# deoxyribose-phosphate aldolase (C4B63_30g261), Trypanosoma cruzi

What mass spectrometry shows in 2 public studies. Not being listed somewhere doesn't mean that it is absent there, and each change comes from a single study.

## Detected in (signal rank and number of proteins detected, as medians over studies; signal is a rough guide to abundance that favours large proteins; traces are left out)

cultured cells: #330 of 3200 (1 study)
cultured cells (Trypanosoma cruzi with Rattus norvegicus): #620 of 3100 (1 study)
trypomastigotes: #1600 of 2300 (1 study)

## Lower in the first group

amastigotes vs epimastigotes — Trypanosoma cruzi Sylvio X10 amastigotes purified from infected H9-C2 cardiomyocyte cultures vs Trypanosoma cruzi Sylvio X10 epimastigotes from axenic culture — 1.7× (n=4)
cell-derived trypomastigotes vs epimastigotes — Trypanosoma cruzi Sylvio X10 cell culture-derived trypomastigotes from infected H9-C2 cardiomyocyte cultures vs Trypanosoma cruzi Sylvio X10 epimastigotes from axenic culture — 1.3× (n=4)